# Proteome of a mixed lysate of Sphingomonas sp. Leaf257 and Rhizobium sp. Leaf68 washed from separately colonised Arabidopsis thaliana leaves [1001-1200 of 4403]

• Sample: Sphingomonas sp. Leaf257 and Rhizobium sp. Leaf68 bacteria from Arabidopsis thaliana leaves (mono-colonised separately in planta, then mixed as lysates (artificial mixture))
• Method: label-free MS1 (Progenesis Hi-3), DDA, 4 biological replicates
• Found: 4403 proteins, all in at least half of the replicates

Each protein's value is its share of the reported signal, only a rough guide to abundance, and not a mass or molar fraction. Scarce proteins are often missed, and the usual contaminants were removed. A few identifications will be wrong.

| rank | gene or accession | protein | matched species | share (%) |
| --- | --- | --- | --- | --- |
| 1001 | 1736231.3.peg.2907 | Capsule polysaccharide export protein | Rhizobium sp. Leaf68 | 0.014 |
| 1002 | 1736231.3.peg.672 | Homocysteine S-methyltransferase-like protein | Rhizobium sp. Leaf68 | 0.014 |
| 1003 | 1736309.3.peg.539 | Glucose-fructose oxidoreductase (EC 1.1.99.28) | Sphingomonas sp. Leaf257 | 0.014 |
| 1004 | 1736231.3.peg.2079 | SSU ribosomal protein S10p (S20e) | Rhizobium sp. Leaf68 | 0.014 |
| 1005 | 1736231.3.peg.3785 | Pyruvate carboxylase (EC 6.4.1.1) | Rhizobium sp. Leaf68 | 0.014 |
| 1006 | 1736231.3.peg.2474 | Xanthine-guanine phosphoribosyltransferase (EC 2.4.2.22) | Rhizobium sp. Leaf68 | 0.014 |
| 1007 | 1736309.3.peg.3524 | hypothetical protein | Sphingomonas sp. Leaf257 | 0.014 |
| 1008 | 1736309.3.peg.872 | Phosphoglucosamine mutase (EC 5.4.2.10) | Sphingomonas sp. Leaf257 | 0.014 |
| 1009 | 1736309.3.peg.503 | hypothetical protein | Sphingomonas sp. Leaf257 | 0.014 |
| 1010 | 1736231.3.peg.1590 | LSU rRNA pseudouridine(1911/1915/1917) synthase (EC 5.4.99.23) | Rhizobium sp. Leaf68 | 0.014 |
| 1011 | 1736309.3.peg.2370 | Polyphosphate kinase (EC 2.7.4.1) | Sphingomonas sp. Leaf257 | 0.014 |
| 1012 | 1736309.3.peg.782 | Carboxyl-terminal protease | Sphingomonas sp. Leaf257 | 0.014 |
| 1013 | 1736231.3.peg.2050 | Ferric iron ABC transporter, iron-binding protein | Rhizobium sp. Leaf68 | 0.014 |
| 1014 | 1736309.3.peg.1646 | Acyl-CoA dehydrogenase 2 [fadN-fadA-fadE operon] (EC 1.3.8.7) | Sphingomonas sp. Leaf257 | 0.014 |
| 1015 | 1736309.3.peg.1673 | RNA polymerase sigma factor RpoD | Sphingomonas sp. Leaf257 | 0.014 |
| 1016 | 1736309.3.peg.3211 | Translation initiation factor 3 | Sphingomonas sp. Leaf257 | 0.014 |
| 1017 | 1736309.3.peg.2812 | hypothetical protein | Sphingomonas sp. Leaf257 | 0.014 |
| 1018 | 1736231.3.peg.1846 |  | Rhizobium sp. Leaf68 | 0.014 |
| 1019 | 1736309.3.peg.2237 | hypothetical protein | Sphingomonas sp. Leaf257 | 0.014 |
| 1020 | 1736309.3.peg.2972 | Phenylalanyl-tRNA synthetase alpha chain (EC 6.1.1.20) | Sphingomonas sp. Leaf257 | 0.014 |
| 1021 | 1736309.3.peg.3066 | tRNA (guanine(46)-N(7))-methyltransferase (EC 2.1.1.33) | Sphingomonas sp. Leaf257 | 0.014 |
| 1022 | 1736231.3.peg.2396 | Iron-sulfur cluster assembly protein SufD | Rhizobium sp. Leaf68 | 0.014 |
| 1023 | 1736309.3.peg.2331 | Metallopeptidase | Sphingomonas sp. Leaf257 | 0.014 |
| 1024 | 1736231.3.peg.2195 | Ribonuclease E (EC 3.1.26.12) | Rhizobium sp. Leaf68 | 0.014 |
| 1025 | 1736231.3.peg.3304 | Membrane-bound lytic murein transglycosylase B | Rhizobium sp. Leaf68 | 0.014 |
| 1026 | 1736309.3.peg.4136 | Quinolinate synthetase (EC 2.5.1.72) | Sphingomonas sp. Leaf257 | 0.014 |
| 1027 | 1736231.3.peg.2457 | Valyl-tRNA synthetase (EC 6.1.1.9) | Rhizobium sp. Leaf68 | 0.014 |
| 1028 | 1736309.3.peg.1530 | hypothetical protein | Sphingomonas sp. Leaf257 | 0.014 |
| 1029 | 1736231.3.peg.581 | Amidophosphoribosyltransferase (EC 2.4.2.14) | Rhizobium sp. Leaf68 | 0.014 |
| 1030 | 1736231.3.peg.869 | Threonine synthase (EC 4.2.3.1) | Rhizobium sp. Leaf68 | 0.014 |
| 1031 | 1736309.3.peg.532 | Hypoxanthine-guanine phosphoribosyltransferase (EC 2.4.2.8) | Sphingomonas sp. Leaf257 | 0.014 |
| 1032 | 1736309.3.peg.4139 | Ribonuclease T2 family protein | Sphingomonas sp. Leaf257 | 0.014 |
| 1033 | 1736309.3.peg.393 | Fructokinase (EC 2.7.1.4) | Sphingomonas sp. Leaf257 | 0.014 |
| 1034 | 1736309.3.peg.1735 | Asparagine synthetase [glutamine-hydrolyzing] (EC 6.3.5.4) AsnH | Sphingomonas sp. Leaf257 | 0.014 |
| 1035 | 1736309.3.peg.3187 | 3-hydroxyisobutyryl-CoA hydrolase (EC 3.1.2.4) | Sphingomonas sp. Leaf257 | 0.014 |
| 1036 | 1736231.3.peg.423 | NADH-ubiquinone oxidoreductase chain F (EC 1.6.5.3) | Rhizobium sp. Leaf68 | 0.014 |
| 1037 | 1736309.3.peg.3410 | Transcription regulator [contains diacylglycerol kinase catalytic domain] | Sphingomonas sp. Leaf257 | 0.014 |
| 1038 | 1736309.3.peg.1899 | Thioredoxin reductase (EC 1.8.1.9) | Sphingomonas sp. Leaf257 | 0.014 |
| 1039 | 1736231.3.peg.4248 | Alcohol dehydrogenase (EC 1.1.1.1) | Rhizobium sp. Leaf68 | 0.014 |
| 1040 | 1736231.3.peg.1281 | GNAT family acetyltransferase PA5433 | Rhizobium sp. Leaf68 | 0.014 |
| 1041 | 1736231.3.peg.2142 | Indigoidine synthase A-like protein, uncharacterized enzyme involved in pigment biosynthesis | Rhizobium sp. Leaf68 | 0.014 |
| 1042 | 1736309.3.peg.826 | N-hydroxyarylamine O-acetyltransferase (EC 2.3.1.118) | Sphingomonas sp. Leaf257 | 0.014 |
| 1043 | 1736309.3.peg.3677 | Ribonuclease J (endonuclease and 5' exonuclease) | Sphingomonas sp. Leaf257 | 0.014 |
| 1044 | 1736309.3.peg.1848 | hypothetical protein | Sphingomonas sp. Leaf257 | 0.014 |
| 1045 | 1736231.3.peg.1918 | glutamine synthetase family protein | Rhizobium sp. Leaf68 | 0.014 |
| 1046 | 1736309.3.peg.762 | Transcriptional regulator, LysR family | Sphingomonas sp. Leaf257 | 0.014 |
| 1047 | 1736309.3.peg.3052 | 1,4-alpha-glucan (glycogen) branching enzyme, GH-13-type (EC 2.4.1.18) | Sphingomonas sp. Leaf257 | 0.014 |
| 1048 | 1736309.3.peg.1873 | UDP-N-acetylmuramoyl-tripeptide--D-alanyl-D-alanine ligase (EC 6.3.2.10) | Sphingomonas sp. Leaf257 | 0.014 |
| 1049 | 1736309.3.peg.496 | ATP phosphoribosyltransferase regulatory subunit (EC 2.4.2.17) | Sphingomonas sp. Leaf257 | 0.014 |
| 1050 | 1736309.3.peg.881 | FIG015547: peptidase, M16 family / FIG015287: Zinc protease | Sphingomonas sp. Leaf257 | 0.013 |
| 1051 | 1736231.3.peg.3788 | hypothetical protein | Rhizobium sp. Leaf68 | 0.013 |
| 1052 | 1736309.3.peg.3118 | NADPH-dependent 7-cyano-7-deazaguanine reductase (EC 1.7.1.13) | Sphingomonas sp. Leaf257 | 0.013 |
| 1053 | 1736309.3.peg.3089 | Peptidase, M16 family | Sphingomonas sp. Leaf257 | 0.013 |
| 1054 | 1736231.3.peg.1820 | Transcriptional regulator | Rhizobium sp. Leaf68 | 0.013 |
| 1055 | 1736309.3.peg.3915 | Lysyl-tRNA synthetase (class I) (EC 6.1.1.6) | Sphingomonas sp. Leaf257 | 0.013 |
| 1056 | 1736231.3.peg.1000 | HAD superfamily protein involved in N-acetyl-glucosamine catabolism | Rhizobium sp. Leaf68 | 0.013 |
| 1057 | 1736231.3.peg.4104 | Maltodextrin ABC transporter, substrate-binding protein MdxE | Rhizobium sp. Leaf68 | 0.013 |
| 1058 | 1736309.3.peg.2343 | Phosphoenolpyruvate carboxykinase | Sphingomonas sp. Leaf257 | 0.013 |
| 1059 | 1736231.3.peg.4543 | Phosphate transport system regulatory protein PhoU | Rhizobium sp. Leaf68 | 0.013 |
| 1060 | 1736231.3.peg.1942 | FIG004335: Membrane-bound lytic murein transglycosylase B precursor (EC 3.2.1.-) | Rhizobium sp. Leaf68 | 0.013 |
| 1061 | 1736231.3.peg.1523 | Probable transcriptional regulatory protein YebC | Rhizobium sp. Leaf68 | 0.013 |
| 1062 | 1736309.3.peg.1005 | Glutamate synthase | Sphingomonas sp. Leaf257 | 0.013 |
| 1063 | 1736231.3.peg.518 | Integration host factor alpha subunit | Rhizobium sp. Leaf68 | 0.013 |
| 1064 | 1736309.3.peg.2844 | hypothetical protein | Sphingomonas sp. Leaf257 | 0.013 |
| 1065 | 1736309.3.peg.3140 | hypothetical protein | Sphingomonas sp. Leaf257 | 0.013 |
| 1066 | 1736309.3.peg.2029 | hypothetical protein | Sphingomonas sp. Leaf257 | 0.013 |
| 1067 | 1736231.3.peg.753 | L-sorbosone dehydrogenase | Rhizobium sp. Leaf68 | 0.013 |
| 1068 | 1736231.3.peg.2162 | ABC transporter involved in resistance to organic solvents, substrate-binding protein 2 | Rhizobium sp. Leaf68 | 0.013 |
| 1069 | 1736231.3.peg.1786 | FIG017823: ATPase, MoxR family | Rhizobium sp. Leaf68 | 0.013 |
| 1070 | 1736309.3.peg.697 | Glutathione reductase (EC 1.8.1.7) | Sphingomonas sp. Leaf257 | 0.013 |
| 1071 | 1736309.3.peg.3053 | Glycogen phosphorylase (EC 2.4.1.1) | Sphingomonas sp. Leaf257 | 0.013 |
| 1072 | 1736231.3.peg.315 | Protein translocase subunit YajC | Rhizobium sp. Leaf68 | 0.013 |
| 1073 | 1736309.3.peg.3173 | hypothetical protein | Sphingomonas sp. Leaf257 | 0.013 |
| 1074 | 1736231.3.peg.3481 | FIG000875: Thioredoxin domain-containing protein EC-YbbN | Rhizobium sp. Leaf68 | 0.013 |
| 1075 | 1736231.3.peg.3417 | Phenylalanyl-tRNA synthetase beta chain (EC 6.1.1.20) | Rhizobium sp. Leaf68 | 0.013 |
| 1076 | 1736309.3.peg.3109 | Isoleucyl-tRNA synthetase (EC 6.1.1.5) | Sphingomonas sp. Leaf257 | 0.013 |
| 1077 | 1736309.3.peg.3964 | hypothetical protein | Sphingomonas sp. Leaf257 | 0.013 |
| 1078 | 1736231.3.peg.3404 | hypothetical protein | Rhizobium sp. Leaf68 | 0.013 |
| 1079 | 1736309.3.peg.2821 | hypothetical protein | Sphingomonas sp. Leaf257 | 0.013 |
| 1080 | 1736231.3.peg.4210 | Quinate/shikimate dehydrogenase | Rhizobium sp. Leaf68 | 0.013 |
| 1081 | 1736309.3.peg.197 | Serine palmitoyltransferase (EC 2.3.1.50) | Sphingomonas sp. Leaf257 | 0.013 |
| 1082 | 1736309.3.peg.1913 | Alkaline phosphatase (EC 3.1.3.1) | Sphingomonas sp. Leaf257 | 0.013 |
| 1083 | 1736309.3.peg.864 | Aerobic cobaltochelatase CobT subunit (EC 6.6.1.2) | Sphingomonas sp. Leaf257 | 0.013 |
| 1084 | 1736309.3.peg.3073 | L-sorbosone dehydrogenase | Sphingomonas sp. Leaf257 | 0.013 |
| 1085 | 1736231.3.peg.3856 | Uncharacterized protein CC_3750 | Rhizobium sp. Leaf68 | 0.013 |
| 1086 | 1736231.3.peg.2471 | Phosphoribosylformylglycinamidine synthase, PurS subunit (EC 6.3.5.3) | Rhizobium sp. Leaf68 | 0.013 |
| 1087 | 1736309.3.peg.1895 | hypothetical protein | Sphingomonas sp. Leaf257 | 0.013 |
| 1088 | 1736309.3.peg.246 | Deoxycytidine triphosphate deaminase (EC 3.5.4.13) | Sphingomonas sp. Leaf257 | 0.013 |
| 1089 | 1736309.3.peg.2829 | hypothetical protein | Sphingomonas sp. Leaf257 | 0.013 |
| 1090 | 1736309.3.peg.2365 | hypothetical protein | Sphingomonas sp. Leaf257 | 0.013 |
| 1091 | 1736231.3.peg.1974 | DNA uptake lipoprotein ComL | Rhizobium sp. Leaf68 | 0.013 |
| 1092 | 1736309.3.peg.3079 | Phosphate starvation-inducible protein PhoH, predicted ATPase | Sphingomonas sp. Leaf257 | 0.013 |
| 1093 | 1736309.3.peg.2319 | Aminopeptidase CC_2544 | Sphingomonas sp. Leaf257 | 0.013 |
| 1094 | 1736231.3.peg.2775 | 6-phosphogluconate dehydrogenase, decarboxylating (EC 1.1.1.44) | Rhizobium sp. Leaf68 | 0.013 |
| 1095 | 1736309.3.peg.1668 | Carbamoyl-phosphate synthase small chain (EC 6.3.5.5) | Sphingomonas sp. Leaf257 | 0.013 |
| 1096 | 1736231.3.peg.3462 | NADH-ubiquinone oxidoreductase 39 KD subunit (EC 1.6.5.3) | Rhizobium sp. Leaf68 | 0.013 |
| 1097 | 1736309.3.peg.3775 | hypothetical protein | Sphingomonas sp. Leaf257 | 0.013 |
| 1098 | 1736309.3.peg.374 |  | Sphingomonas sp. Leaf257 | 0.013 |
| 1099 | 1736231.3.peg.3619 | Translation elongation factor P | Rhizobium sp. Leaf68 | 0.013 |
| 1100 | 1736231.3.peg.1899 | 5-methyltetrahydrofolate--homocysteine methyltransferase (EC 2.1.1.13) | Rhizobium sp. Leaf68 | 0.013 |
| 1101 | 1736309.3.peg.2971 | Phenylalanyl-tRNA synthetase beta chain (EC 6.1.1.20) | Sphingomonas sp. Leaf257 | 0.013 |
| 1102 | 1736309.3.peg.2968 | hypothetical protein | Sphingomonas sp. Leaf257 | 0.013 |
| 1103 | 1736231.3.peg.3416 | Phenylalanyl-tRNA synthetase alpha chain (EC 6.1.1.20) | Rhizobium sp. Leaf68 | 0.013 |
| 1104 | 1736231.3.peg.4579 | hypothetical protein | Rhizobium sp. Leaf68 | 0.012 |
| 1105 | 1736309.3.peg.2178 | TonB-dependent receptor | Sphingomonas sp. Leaf257 | 0.012 |
| 1106 | 1736231.3.peg.4108 | Trehalose utilization protein ThuA | Rhizobium sp. Leaf68 | 0.012 |
| 1107 | 1736231.3.peg.786 | hypothetical protein | Rhizobium sp. Leaf68 | 0.012 |
| 1108 | 1736309.3.peg.771 | 7-cyano-7-deazaguanine synthase (EC 6.3.4.20) | Sphingomonas sp. Leaf257 | 0.012 |
| 1109 | 1736309.3.peg.133 | 3-hydroxybutyrate dehydrogenase (EC 1.1.1.30) | Sphingomonas sp. Leaf257 | 0.012 |
| 1110 | 1736309.3.peg.728 | Ubiquinol-cytochrome C reductase, cytochrome C1 subunit | Sphingomonas sp. Leaf257 | 0.012 |
| 1111 | 1736309.3.peg.3018 | hypothetical protein | Sphingomonas sp. Leaf257 | 0.012 |
| 1112 | 1736309.3.peg.2990 | Single-stranded DNA-binding protein | Sphingomonas sp. Leaf257 | 0.012 |
| 1113 | 1736309.3.peg.3274 | hypothetical protein | Sphingomonas sp. Leaf257 | 0.012 |
| 1114 | 1736231.3.peg.962 | ATP synthase F0 sector subunit b' (EC 3.6.3.14) | Rhizobium sp. Leaf68 | 0.012 |
| 1115 | 1736231.3.peg.3920 | Tryptophan synthase alpha chain (EC 4.2.1.20) | Rhizobium sp. Leaf68 | 0.012 |
| 1116 | 1736309.3.peg.238 | Oxidoreductase probably involved in sulfite reduction | Sphingomonas sp. Leaf257 | 0.012 |
| 1117 | 1736309.3.peg.2447 | Malto-oligosyltrehalose trehalohydrolase (EC 3.2.1.141) | Sphingomonas sp. Leaf257 | 0.012 |
| 1118 | 1736231.3.peg.1841 | Hypothetical metal-binding enzyme, YcbL homolog | Rhizobium sp. Leaf68 | 0.012 |
| 1119 | 1736309.3.peg.1886 | NADH:ubiquinone oxidoreductase 17.2 kD subunit | Sphingomonas sp. Leaf257 | 0.012 |
| 1120 | 1736231.3.peg.1653 | Phosphomannomutase (EC 5.4.2.8) | Rhizobium sp. Leaf68 | 0.012 |
| 1121 | 1736309.3.peg.1210 | hypothetical protein | Sphingomonas sp. Leaf257 | 0.012 |
| 1122 | 1736231.3.peg.2755 | hypothetical protein | Rhizobium sp. Leaf68 | 0.012 |
| 1123 | 1736309.3.peg.4058 | beta-glucosidase (EC 3.2.1.21) | Sphingomonas sp. Leaf257 | 0.012 |
| 1124 | 1736231.3.peg.317 | Mll5186 protein | Rhizobium sp. Leaf68 | 0.012 |
| 1125 | 1736309.3.peg.2027 | Chaperone protein DnaJ | Sphingomonas sp. Leaf257 | 0.012 |
| 1126 | 1736309.3.peg.692 | tRNA(Ile)-lysidine synthetase (EC 6.3.4.19) | Sphingomonas sp. Leaf257 | 0.012 |
| 1127 | 1736309.3.peg.1918 | 5-methyltetrahydrofolate--homocysteine methyltransferase (EC 2.1.1.13), N-terminal domain | Sphingomonas sp. Leaf257 | 0.012 |
| 1128 | 1736231.3.peg.4239 | hypothetical protein | Rhizobium sp. Leaf68 | 0.012 |
| 1129 | 1736231.3.peg.3262 | Putative aminoacrylate peracid reductase RutC @ RidA/YER057c/UK114 superfamily protein | Rhizobium sp. Leaf68 | 0.012 |
| 1130 | 1736309.3.peg.2625 | hypothetical protein | Sphingomonas sp. Leaf257 | 0.012 |
| 1131 | 1736309.3.peg.4029 | Oxidoreductase, short-chain dehydrogenase/reductase family | Sphingomonas sp. Leaf257 | 0.012 |
| 1132 | 1736309.3.peg.193 | GTP-binding protein Obg | Sphingomonas sp. Leaf257 | 0.012 |
| 1133 | 1736309.3.peg.1118 | Putative formate dehydrogenase oxidoreductase protein | Sphingomonas sp. Leaf257 | 0.012 |
| 1134 | 1736309.3.peg.3398 | Oxidoreductase, short-chain dehydrogenase/reductase family | Sphingomonas sp. Leaf257 | 0.012 |
| 1135 | 1736309.3.peg.4127 | 3-isopropylmalate dehydratase small subunit (EC 4.2.1.33) | Sphingomonas sp. Leaf257 | 0.012 |
| 1136 | 1736309.3.peg.1484 | Chorismate mutase I (EC 5.4.99.5) | Sphingomonas sp. Leaf257 | 0.012 |
| 1137 | 1736231.3.peg.2085 | LSU ribosomal protein L22p (L17e) | Rhizobium sp. Leaf68 | 0.012 |
| 1138 | 1736309.3.peg.3249 | hypothetical protein | Sphingomonas sp. Leaf257 | 0.012 |
| 1139 | 1736309.3.peg.2853 | Protease II (EC 3.4.21.83) | Sphingomonas sp. Leaf257 | 0.012 |
| 1140 | 1736231.3.peg.4217 | Glucose dehydrogenase, PQQ-dependent (EC 1.1.5.2) | Rhizobium sp. Leaf68 | 0.012 |
| 1141 | 1736231.3.peg.3760 | ABC transporter, substrate-binding protein (cluster 3, basic aa/glutamine/opines) | Rhizobium sp. Leaf68 | 0.012 |
| 1142 | 1736231.3.peg.3064 |  | Rhizobium sp. Leaf68 | 0.012 |
| 1143 | 1736231.3.peg.1556 | Outer membrane protein | Rhizobium sp. Leaf68 | 0.012 |
| 1144 | 1736231.3.peg.4232 | Oxidoreductase | Rhizobium sp. Leaf68 | 0.012 |
| 1145 | 1736231.3.peg.997 | hypothetical protein | Rhizobium sp. Leaf68 | 0.012 |
| 1146 | 1736231.3.peg.3701 | Succinate dehydrogenase iron-sulfur protein (EC 1.3.5.1) | Rhizobium sp. Leaf68 | 0.012 |
| 1147 | 1736231.3.peg.637 | Outer membrane protein | Rhizobium sp. Leaf68 | 0.012 |
| 1148 | 1736231.3.peg.2774 | Glucose-6-phosphate 1-dehydrogenase (EC 1.1.1.49) | Rhizobium sp. Leaf68 | 0.012 |
| 1149 | 1736309.3.peg.1274 | Transcriptional regulator, AsnC family | Sphingomonas sp. Leaf257 | 0.012 |
| 1150 | 1736231.3.peg.1959 | UDP-N-acetylmuramoyl-dipeptide--2,6-diaminopimelate ligase (EC 6.3.2.13) | Rhizobium sp. Leaf68 | 0.012 |
| 1151 | 1736231.3.peg.3313 | hypothetical protein | Rhizobium sp. Leaf68 | 0.011 |
| 1152 | 1736309.3.peg.876 | N5-carboxyaminoimidazole ribonucleotide synthase (EC 6.3.4.18) | Sphingomonas sp. Leaf257 | 0.011 |
| 1153 | 1736231.3.peg.3678 | ATP synthase epsilon chain (EC 3.6.3.14) | Rhizobium sp. Leaf68 | 0.011 |
| 1154 | 1736231.3.peg.2880 | FMNH2-dependent alkanesulfonate monooxygenase (EC 1.14.14.5) | Rhizobium sp. Leaf68 | 0.011 |
| 1155 | 1736231.3.peg.4341 | ABC transporter, substrate-binding protein (cluster 13, osmolytes) | Rhizobium sp. Leaf68 | 0.011 |
| 1156 | 1736309.3.peg.122 | hypothetical protein | Sphingomonas sp. Leaf257 | 0.011 |
| 1157 | 1736309.3.peg.2241 | hypothetical protein | Sphingomonas sp. Leaf257 | 0.011 |
| 1158 | 1736309.3.peg.3646 | Dipeptidyl peptidase IV | Sphingomonas sp. Leaf257 | 0.011 |
| 1159 | 1736231.3.peg.803 | Mlr6145 protein | Rhizobium sp. Leaf68 | 0.011 |
| 1160 | 1736231.3.peg.3616 | RND efflux system, membrane fusion protein | Rhizobium sp. Leaf68 | 0.011 |
| 1161 | 1736231.3.peg.330 | Kinesin-like protein | Rhizobium sp. Leaf68 | 0.011 |
| 1162 | 1736309.3.peg.470 | FIG015547: peptidase, M16 family / FIG015287: Zinc protease | Sphingomonas sp. Leaf257 | 0.011 |
| 1163 | 1736309.3.peg.3062 | Glutamate--cysteine ligase (EC 6.3.2.2) | Sphingomonas sp. Leaf257 | 0.011 |
| 1164 | 1736309.3.peg.1057 | hypothetical protein | Sphingomonas sp. Leaf257 | 0.011 |
| 1165 | 1736231.3.peg.2696 | Branched-chain alpha-keto acid dehydrogenase, E1 component, beta subunit (EC 1.2.4.4) | Rhizobium sp. Leaf68 | 0.011 |
| 1166 | 1736231.3.peg.4098 | Argininosuccinate lyase (EC 4.3.2.1) | Rhizobium sp. Leaf68 | 0.011 |
| 1167 | 1736309.3.peg.3821 | Holo-[acyl-carrier-protein] synthase (EC 2.7.8.7) | Sphingomonas sp. Leaf257 | 0.011 |
| 1168 | 1736231.3.peg.413 | Ribonuclease J (endonuclease and 5' exonuclease) | Rhizobium sp. Leaf68 | 0.011 |
| 1169 | 1736231.3.peg.3311 | PAN domain protein | Rhizobium sp. Leaf68 | 0.011 |
| 1170 | 1736231.3.peg.2516 | Oxidoreductase, short-chain dehydrogenase/reductase family | Rhizobium sp. Leaf68 | 0.011 |
| 1171 | 1736309.3.peg.2375 | Carbonic anhydrase, beta class (EC 4.2.1.1) | Sphingomonas sp. Leaf257 | 0.011 |
| 1172 | 1736231.3.peg.1790 | Msr2723 protein | Rhizobium sp. Leaf68 | 0.011 |
| 1173 | 1736231.3.peg.143 | Putative oxidoreductase YncB | Rhizobium sp. Leaf68 | 0.011 |
| 1174 | 1736231.3.peg.830 | Quinone oxidoreductase (EC 1.6.5.5) | Rhizobium sp. Leaf68 | 0.011 |
| 1175 | 1736231.3.peg.1990 | Xaa-Pro aminopeptidase (EC 3.4.11.9) | Rhizobium sp. Leaf68 | 0.011 |
| 1176 | 1736231.3.peg.2466 | Adenylosuccinate lyase (EC 4.3.2.2) @ SAICAR lyase (EC 4.3.2.2) | Rhizobium sp. Leaf68 | 0.011 |
| 1177 | 1736231.3.peg.1916 | Riorf59 protein | Rhizobium sp. Leaf68 | 0.011 |
| 1178 | 1736231.3.peg.2449 | Arginyl-tRNA synthetase (EC 6.1.1.19) | Rhizobium sp. Leaf68 | 0.011 |
| 1179 | 1736231.3.peg.4133 | ATP-dependent RNA helicase Atu4171 | Rhizobium sp. Leaf68 | 0.011 |
| 1180 | 1736231.3.peg.1345 | TPR domain protein | Rhizobium sp. Leaf68 | 0.011 |
| 1181 | 1736231.3.peg.410 | Prolyl-tRNA synthetase (EC 6.1.1.15), bacterial type | Rhizobium sp. Leaf68 | 0.011 |
| 1182 | 1736309.3.peg.1506 | Alpha,alpha-trehalose-phosphate synthase | Sphingomonas sp. Leaf257 | 0.011 |
| 1183 | 1736309.3.peg.3619 | Glutamate N-acetyltransferase (EC 2.3.1.35) @ N-acetylglutamate synthase (EC 2.3.1.1) | Sphingomonas sp. Leaf257 | 0.011 |
| 1184 | 1736309.3.peg.170 | TonB-dependent receptor | Sphingomonas sp. Leaf257 | 0.011 |
| 1185 | 1736231.3.peg.2173 | Bis(5'-nucleosyl)-tetraphosphatase (asymmetrical) (EC 3.6.1.17) | Rhizobium sp. Leaf68 | 0.011 |
| 1186 | 1736309.3.peg.735 | GTP-binding and nucleic acid-binding protein YchF | Sphingomonas sp. Leaf257 | 0.011 |
| 1187 | 1736309.3.peg.1341 | hypothetical protein | Sphingomonas sp. Leaf257 | 0.011 |
| 1188 | 1736309.3.peg.4215 | hypothetical protein | Sphingomonas sp. Leaf257 | 0.011 |
| 1189 | 1736231.3.peg.3113 | Glyoxylate reductase (EC 1.1.1.79) @ Glyoxylate reductase (EC 1.1.1.26) @ Hydroxypyruvate reductase (EC 1.1.1.81) | Rhizobium sp. Leaf68 | 0.011 |
| 1190 | 1736231.3.peg.2171 | 2-Keto-3-deoxy-D-manno-octulosonate-8-phosphate synthase (EC 2.5.1.55) | Rhizobium sp. Leaf68 | 0.011 |
| 1191 | 1736231.3.peg.1094 | UDP-N-acetylglucosamine 1-carboxyvinyltransferase (EC 2.5.1.7) | Rhizobium sp. Leaf68 | 0.011 |
| 1192 | 1736309.3.peg.3695 | Translation elongation factor P | Sphingomonas sp. Leaf257 | 0.011 |
| 1193 | 1736309.3.peg.1269 | DNA gyrase subunit A (EC 5.99.1.3) | Sphingomonas sp. Leaf257 | 0.011 |
| 1194 | 1736231.3.peg.3973 | ABC transporter, substrate-binding protein (cluster 10, nitrate/sulfonate/bicarbonate) | Rhizobium sp. Leaf68 | 0.011 |
| 1195 | 1736231.3.peg.4545 | Phosphate ABC transporter, permease protein PstA (TC 3.A.1.7.1) | Rhizobium sp. Leaf68 | 0.011 |
| 1196 | 1736231.3.peg.3277 | ABC transporter, substrate-binding protein (cluster 1, maltose/g3p/polyamine/iron) | Rhizobium sp. Leaf68 | 0.011 |
| 1197 | 1736231.3.peg.4647 | Pyrimidine-specific ribonucleoside hydrolase RihB (EC 3.2.2.8) | Rhizobium sp. Leaf68 | 0.011 |
| 1198 | 1736231.3.peg.2754 | hypothetical protein | Rhizobium sp. Leaf68 | 0.011 |
| 1199 | 1736309.3.peg.2486 | hypothetical protein | Sphingomonas sp. Leaf257 | 0.011 |
| 1200 | 1736309.3.peg.215 | SAM-dependent methyltransferase, BioC-like | Sphingomonas sp. Leaf257 | 0.011 |